Title: Oryza sativa OsJ_10345 RRM domain-containing protein

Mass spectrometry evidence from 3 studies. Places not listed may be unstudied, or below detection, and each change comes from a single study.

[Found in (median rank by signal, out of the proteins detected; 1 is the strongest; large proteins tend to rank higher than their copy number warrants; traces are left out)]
cultured cells: #480 of 1900 (1 study)
seed: #1200 of 6000 (1 study)
leaf: #1500 of 7700 (2 studies, 1100 to 1900)